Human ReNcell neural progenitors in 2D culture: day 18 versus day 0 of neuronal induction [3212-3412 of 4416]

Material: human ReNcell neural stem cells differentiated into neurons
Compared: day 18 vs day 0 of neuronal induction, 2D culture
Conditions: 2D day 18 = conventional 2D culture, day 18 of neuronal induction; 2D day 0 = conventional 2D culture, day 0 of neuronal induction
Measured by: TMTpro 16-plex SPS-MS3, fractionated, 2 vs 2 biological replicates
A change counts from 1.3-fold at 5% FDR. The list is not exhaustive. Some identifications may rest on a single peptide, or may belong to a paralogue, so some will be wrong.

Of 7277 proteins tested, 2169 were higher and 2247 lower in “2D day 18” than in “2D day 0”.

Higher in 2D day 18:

| symbol | protein name | fold change | same direction in |
| --- | --- | --- | --- |
| DNPEP | Aspartyl aminopeptidase | 1.6× | 2/2 |
| CDK16 | Cyclin-dependent kinase 16 | 1.6× | 2/2 |
| VDAC1 | Non-selective voltage-gated ion channel VDAC1 | 1.6× | 2/2 |
| CYFIP1 | Cytoplasmic FMR1-interacting protein 1 | 1.6× | 2/2 |
| TRAPPC6A | Trafficking protein particle complex subunit 6A | 1.6× | 2/2 |
| TTPAL | Alpha-tocopherol transfer protein-like | 1.6× | 2/2 |
| WIPI2 | WD repeat domain phosphoinositide-interacting protein 2 | 1.6× | 2/2 |
| RILPL1 | RILP-like protein 1 | 1.6× | 2/2 |
| CAMKV | CaM kinase-like vesicle-associated protein | 1.6× | 2/2 |
| TRMT11 | tRNA (guanine(10)-N(2))-methyltransferase TRMT11 | 1.6× | 2/2 |
| DGKA | Diacylglycerol kinase alpha | 1.6× | 2/2 |
| EPHA7 | Ephrin type-A receptor 7 | 1.6× | 2/2 |
| NKIRAS1 | NF-kappa-B inhibitor-interacting Ras-like protein 1 | 1.6× | 2/2 |
| WDTC1 | WD and tetratricopeptide repeats protein 1 | 1.6× | 2/2 |
| ARPC5 | Actin-related protein 2/3 complex subunit 5 | 1.6× | 2/2 |
| WDR81 | WD repeat-containing protein 81 | 1.6× | 2/2 |
| RAB6A | Ras-related protein Rab-6A | 1.6× | 2/2 |
| EMC4 | ER membrane protein complex subunit 4 | 1.6× | 2/2 |
| PYCR1 | Pyrroline-5-carboxylate reductase 1, mitochondrial | 1.6× | 2/2 |
| DAAM1 | Disheveled-associated activator of morphogenesis 1 | 1.6× | 2/2 |
| ATP13A1 | Endoplasmic reticulum transmembrane helix translocase | 1.6× | 2/2 |
| ODR4 | Protein odr-4 homolog | 1.6× | 2/2 |
| TBC1D9B | TBC1 domain family member 9B | 1.6× | 2/2 |
| SKIC3 | Superkiller complex protein 3 | 1.6× | 2/2 |
| TIMM22 | Mitochondrial import inner membrane translocase subunit Tim22 | 1.6× | 2/2 |
| VPS50 | Syndetin | 1.6× | 2/2 |
| ARHGAP31 | Rho GTPase-activating protein 31 | 1.5× | 2/2 |
| C6orf89 | Bombesin receptor-activated protein C6orf89 | 1.5× | 2/2 |
| PLEKHA5 | Pleckstrin homology domain-containing family A member 5 | 1.5× | 2/2 |
| TUBA1A | Tubulin alpha-1A chain | 1.5× | 2/2 |
| GFUS | GDP-L-fucose synthase | 1.5× | 2/2 |
| ATP5ME | ATP synthase F(0) complex subunit e, mitochondrial | 1.5× | 2/2 |
| WDR44 | WD repeat-containing protein 44 | 1.5× | 2/2 |
| CAPNS1 | Calpain small subunit 1 | 1.5× | 2/2 |
| GDPGP1 | GDP-D-glucose phosphorylase 1 | 1.5× | 2/2 |
| RO60 | RNA-binding protein RO60 | 1.5× | 2/2 |
| DHRSX | Polyprenol dehydrogenase | 1.5× | 2/2 |
| CHMP5 | Charged multivesicular body protein 5 | 1.5× | 2/2 |
| ADAMTS4 | A disintegrin and metalloproteinase with thrombospondin motifs 4 | 1.5× | 2/2 |
| EMC2 | ER membrane protein complex subunit 2 | 1.5× | 2/2 |
| PALS1 | Protein PALS1 | 1.5× | 2/2 |
| MAP2K5 | Dual specificity mitogen-activated protein kinase kinase 5 | 1.5× | 2/2 |
| PAM | Peptidyl-glycine alpha-amidating monooxygenase | 1.5× | 2/2 |
| PTK7 | Inactive tyrosine-protein kinase 7 | 1.5× | 2/2 |
| SAMM50 | Sorting and assembly machinery component 50 homolog | 1.5× | 2/2 |
| ANKRD50 | Ankyrin repeat domain-containing protein 50 | 1.5× | 2/2 |
| CACNB3 | Voltage-dependent L-type calcium channel subunit beta-3 | 1.5× | 2/2 |
| AP5B1 | AP-5 complex subunit beta-1 | 1.5× | 2/2 |
| PIK3C2A | Phosphatidylinositol 4-phosphate 3-kinase C2 domain-containing subunit alpha | 1.5× | 2/2 |
| TPM3 | Tropomyosin alpha-3 chain | 1.5× | 2/2 |
| AGK | Acylglycerol kinase, mitochondrial | 1.5× | 2/2 |
| PLEKHM2 | Pleckstrin homology domain-containing family M member 2 | 1.5× | 2/2 |
| CHCHD2P9 | Putative coiled-coil-helix-coiled-coil-helix domain-containing protein CHCHD2P9, mitochondrial | 1.5× | 2/2 |
| SCRN2 | Secernin-2 | 1.5× | 2/2 |
| AP1S2 | AP-1 complex subunit sigma-2 | 1.5× | 2/2 |
| RAB24 | Ras-related protein Rab-24 | 1.5× | 2/2 |
| GNA11 | Guanine nucleotide-binding protein subunit alpha-11 | 1.5× | 2/2 |
| SLC25A12 | Electrogenic aspartate/glutamate antiporter SLC25A12, mitochondrial | 1.5× | 2/2 |
| RDH10 | Retinol dehydrogenase 10 | 1.5× | 2/2 |
| ERGIC1 | Endoplasmic reticulum-Golgi intermediate compartment protein 1 | 1.5× | 2/2 |
| ULK3 | Serine/threonine-protein kinase ULK3 | 1.5× | 2/2 |
| CPNE1 | Copine-1 | 1.5× | 2/2 |
| SAMHD1 | Deoxynucleoside triphosphate triphosphohydrolase SAMHD1 | 1.5× | 2/2 |
| AP5M1 | AP-5 complex subunit mu-1 | 1.5× | 2/2 |
| COMMD5 | COMM domain-containing protein 5 | 1.5× | 2/2 |
| RLBP1 | Retinaldehyde-binding protein 1 | 1.5× | 2/2 |
| NADSYN1 | Glutamine-dependent NAD(+) synthetase | 1.5× | 2/2 |
| FAM210B | Protein FAM210B, mitochondrial | 1.5× | 2/2 |
| NPR2 | Atrial natriuretic peptide receptor 2 | 1.5× | 2/2 |
| CLCN3 | H(+)/Cl(-) exchange transporter 3 | 1.5× | 2/2 |
| LDAH | Lipid droplet-associated hydrolase | 1.5× | 2/2 |
| PTRHD1 | Putative peptidyl-tRNA hydrolase PTRHD1 | 1.5× | 2/2 |
| HK1 | Hexokinase-1 | 1.5× | 2/2 |
| ALG11 | GDP-Man:Man(3)GlcNAc(2)-PP-Dol alpha-1,2-mannosyltransferase | 1.5× | 2/2 |
| EPS8L2 | Epidermal growth factor receptor kinase substrate 8-like protein 2 | 1.5× | 2/2 |
| UEVLD | Ubiquitin-conjugating enzyme E2 variant 3 | 1.5× | 2/2 |
| EXTL2 | Exostosin-like 2 | 1.5× | 2/2 |
| ZC2HC1A | Zinc finger C2HC domain-containing protein 1A | 1.5× | 2/2 |
| STAM2 | Signal transducing adapter molecule 2 | 1.5× | 2/2 |
| NT5C3B | 7-methylguanosine phosphate-specific 5'-nucleotidase | 1.5× | 2/2 |
| INPP5K | Inositol polyphosphate 5-phosphatase K | 1.5× | 2/2 |
| TYW5 | tRNA wybutosine-synthesizing protein 5 | 1.5× | 2/2 |
| TXNRD2 | Thioredoxin reductase 2, mitochondrial | 1.5× | 2/2 |
| SPR | Sepiapterin reductase | 1.5× | 2/2 |
| RAP1B | Ras-related protein Rap-1b | 1.5× | 2/2 |
| NES | Nestin | 1.5× | 2/2 |
| CNPY3 | Protein canopy homolog 3 | 1.5× | 2/2 |
| WASL | Actin nucleation-promoting factor WASL | 1.5× | 2/2 |
| PDCD6 | Programmed cell death protein 6 | 1.5× | 2/2 |
| RGS12 | Regulator of G-protein signaling 12 | 1.5× | 2/2 |
| DKK3 | Dickkopf-related protein 3 | 1.5× | 2/2 |
| TRAF6 | TNF receptor-associated factor 6 | 1.5× | 2/2 |
| MBOAT2 | Membrane-bound glycerophospholipid O-acyltransferase 2 | 1.5× | 2/2 |
| WASHC4 | WASH complex subunit 4 | 1.5× | 2/2 |
| HLA-A | HLA class I histocompatibility antigen, A alpha chain | 1.5× | 2/2 |
| DNAJC10 | DnaJ homolog subfamily C member 10 | 1.5× | 2/2 |
| POLR2M | DNA-directed RNA polymerase II subunit GRINL1A | 1.5× | 2/2 |
| SYPL1 | Synaptophysin-like protein 1 | 1.5× | 2/2 |
| RUFY2 | RUN and FYVE domain-containing protein 2 | 1.5× | 2/2 |
| BSDC1 | BSD domain-containing protein 1 | 1.5× | 2/2 |

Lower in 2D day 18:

| gene | protein name | fold change | same direction in |
| --- | --- | --- | --- |
| CLK4 | Dual specificity protein kinase CLK4 | 1.6× | 2/2 |
| LARP7 | La-related protein 7 | 1.6× | 2/2 |
| KDM5C | Lysine-specific demethylase 5C | 1.6× | 2/2 |
| SPATS2 | Spermatogenesis-associated serine-rich protein 2 | 1.5× | 2/2 |
| BIN1 | Myc box-dependent-interacting protein 1 | 1.5× | 2/2 |
| CHCHD1 | Small ribosomal subunit protein mS37 | 1.5× | 2/2 |
| SF3B6 | Splicing factor 3B subunit 6 | 1.5× | 2/2 |
| CHD2 | Chromodomain-helicase-DNA-binding protein 2 | 1.5× | 2/2 |
| COL11A1 | Collagen alpha-1(XI) chain | 1.5× | 2/2 |
| LENG8 | Leukocyte receptor cluster member 8 | 1.5× | 2/2 |
| CCT2 | T-complex protein 1 subunit beta | 1.5× | 2/2 |
| RPL13 | Large ribosomal subunit protein eL13 | 1.5× | 2/2 |
| CWF19L2 | CWF19-like protein 2 | 1.5× | 2/2 |
| ERO1A | ERO1-like protein alpha | 1.5× | 2/2 |
| MRPL41 | Large ribosomal subunit protein mL41 | 1.5× | 2/2 |
| UBN2 | Ubinuclein-2 | 1.5× | 2/2 |
| PI4K2B | Phosphatidylinositol 4-kinase type 2-beta | 1.5× | 2/2 |
| RAMAC | RNA guanine-N7 methyltransferase activating subunit | 1.5× | 2/2 |
| GLE1 | mRNA export factor GLE1 | 1.5× | 2/2 |
| EIF2S3 | Eukaryotic translation initiation factor 2 subunit 3 | 1.5× | 2/2 |
| CAPN7 | Calpain-7 | 1.5× | 2/2 |
| WDCP | WD repeat and coiled-coil-containing protein | 1.5× | 2/2 |
| MAP3K1 | Mitogen-activated protein kinase kinase kinase 1 | 1.5× | 2/2 |
| MYL6 | Myosin light polypeptide 6 | 1.5× | 2/2 |
| KAT7 | Histone acetyltransferase KAT7 | 1.5× | 2/2 |
| RPL11 | Large ribosomal subunit protein uL5 | 1.5× | 2/2 |
| HMGXB4 | HMG domain-containing protein 4 | 1.5× | 2/2 |
| PRP4K | Serine/threonine-protein kinase PRP4 homolog | 1.5× | 2/2 |
| DNAJA1 | DnaJ homolog subfamily A member 1 | 1.5× | 2/2 |
| PFDN6 | Prefoldin subunit 6 | 1.5× | 2/2 |
| BOD1 | Biorientation of chromosomes in cell division protein 1 | 1.5× | 2/2 |
| PRPF38B | Pre-mRNA-splicing factor 38B | 1.5× | 2/2 |
| POLR2I | DNA-directed RNA polymerase II subunit RPB9 | 1.5× | 2/2 |
| ZNF106 | Zinc finger protein 106 | 1.5× | 2/2 |
| ACTN1 | Alpha-actinin-1 | 1.5× | 2/2 |
| JMJD1C | Probable JmjC domain-containing histone demethylation protein 2C | 1.5× | 2/2 |
| MORC3 | MORC family CW-type zinc finger protein 3 | 1.5× | 2/2 |
| BLMH | Bleomycin hydrolase | 1.5× | 2/2 |
| EXOC6 | Exocyst complex component 6 | 1.5× | 2/2 |
| RPL21 | Large ribosomal subunit protein eL21 | 1.5× | 2/2 |
| ATF7 | Cyclic AMP-dependent transcription factor ATF-7 | 1.5× | 2/2 |
| REPIN1 | DNA-binding protein REPIN1 | 1.5× | 2/2 |
| KMT2D | Histone-lysine N-methyltransferase 2D | 1.5× | 2/2 |
| NUP133 | Nuclear pore complex protein Nup133 | 1.5× | 2/2 |
| NFYB | Nuclear transcription factor Y subunit beta | 1.5× | 2/2 |
| RPL28 | Large ribosomal subunit protein eL28 | 1.5× | 2/2 |
| RPL4 | Large ribosomal subunit protein uL4 | 1.5× | 2/2 |
| RPL36A | Large ribosomal subunit protein eL42 | 1.5× | 2/2 |
| MMP14 | Matrix metalloproteinase-14 | 1.5× | 2/2 |
| STRAP | Serine-threonine kinase receptor-associated protein | 1.5× | 2/2 |
| RBM19 | Probable RNA-binding protein 19 | 1.5× | 2/2 |
| RACK1 | Small ribosomal subunit protein RACK1 | 1.5× | 2/2 |
| FBRS | Probable fibrosin-1 | 1.5× | 2/2 |
| INTS3 | Integrator complex subunit 3 | 1.5× | 2/2 |
| C12orf57 | Protein C10 | 1.5× | 2/2 |
| TGOLN2 | Trans-Golgi network integral membrane protein 2 | 1.5× | 2/2 |
| TAF12 | Transcription initiation factor TFIID subunit 12 | 1.5× | 2/2 |
| CRCP | DNA-directed RNA polymerase III subunit RPC9 | 1.5× | 2/2 |
| NCOR1 | Nuclear receptor corepressor 1 | 1.5× | 2/2 |
| SLTM | SAFB-like transcription modulator | 1.5× | 2/2 |
| SMC1A | Structural maintenance of chromosomes protein 1A | 1.5× | 2/2 |
| CGN | Cingulin | 1.5× | 2/2 |
| AAR2 | Protein AAR2 homolog | 1.5× | 2/2 |
| DDX3X | ATP-dependent RNA helicase DDX3X | 1.5× | 2/2 |
| RPS10 | Small ribosomal subunit protein eS10 | 1.5× | 2/2 |
| FTSJ1 | tRNA (cytidine(32)/guanosine(34)-2'-O)-methyltransferase | 1.5× | 2/2 |
| CACUL1 | CDK2-associated and cullin domain-containing protein 1 | 1.5× | 2/2 |
| NUP35 | Nucleoporin NUP35 | 1.5× | 2/2 |
| NT5DC3 | 5'-nucleotidase domain-containing protein 3 | 1.5× | 2/2 |
| SDE2 | Splicing regulator SDE2 | 1.5× | 2/2 |
| MED22 | Mediator of RNA polymerase II transcription subunit 22 | 1.5× | 2/2 |
| LSM7 | U6 snRNA-associated Sm-like protein LSm7 | 1.5× | 2/2 |
| PDE8A | High affinity cAMP-specific and IBMX-insensitive 3',5'-cyclic phosphodiesterase 8A | 1.5× | 2/2 |
| ANP32E | Acidic leucine-rich nuclear phosphoprotein 32 family member E | 1.5× | 2/2 |
| TBPL1 | TATA box-binding protein-like 1 | 1.5× | 2/2 |
| RBMX | RNA-binding motif protein, X chromosome | 1.5× | 2/2 |
| POLR3F | DNA-directed RNA polymerase III subunit RPC6 | 1.5× | 2/2 |
| NPRL3 | GATOR1 complex protein NPRL3 | 1.5× | 2/2 |
| SNRPC | U1 small nuclear ribonucleoprotein C | 1.5× | 2/2 |
| C9orf40 | Uncharacterized protein C9orf40 | 1.5× | 2/2 |
| MED8 | Mediator of RNA polymerase II transcription subunit 8 | 1.5× | 2/2 |
| METTL21A | Protein N-lysine methyltransferase METTL21A | 1.5× | 2/2 |
| RPAP3 | RNA polymerase II-associated protein 3 | 1.5× | 2/2 |
| HMGCS1 | Hydroxymethylglutaryl-CoA synthase, cytoplasmic | 1.5× | 2/2 |
| TRMT1 | tRNA (guanine(26)-N(2))-dimethyltransferase | 1.5× | 2/2 |
| RPL22 | Large ribosomal subunit protein eL22 | 1.5× | 2/2 |
| SIRPA | Tyrosine-protein phosphatase non-receptor type substrate 1 | 1.5× | 2/2 |
| ICE1 | Little elongation complex subunit 1 | 1.5× | 2/2 |
| SRSF1 | Serine/arginine-rich splicing factor 1 | 1.5× | 2/2 |
| EIF3K | Eukaryotic translation initiation factor 3 subunit K | 1.5× | 2/2 |
| USP16 | Ubiquitin carboxyl-terminal hydrolase 16 | 1.5× | 2/2 |
| DRG1 | Developmentally-regulated GTP-binding protein 1 | 1.5× | 2/2 |
| TASOR2 | Protein TASOR 2 | 1.5× | 2/2 |
| ANAPC1 | Anaphase-promoting complex subunit 1 | 1.5× | 2/2 |
| ZNF24 | Zinc finger protein 24 | 1.5× | 2/2 |
| INTS1 | Integrator complex subunit 1 | 1.5× | 2/2 |
| POM121 | Nuclear envelope pore membrane protein POM 121 | 1.5× | 2/2 |
| NSA2 | Ribosome biogenesis protein NSA2 homolog | 1.5× | 2/2 |
| DYNC2I2 | Cytoplasmic dynein 2 intermediate chain 2 | 1.5× | 2/2 |
| ZMYND11 | Zinc finger MYND domain-containing protein 11 | 1.5× | 2/2 |
| GTF3C4 | General transcription factor 3C polypeptide 4 | 1.5× | 2/2 |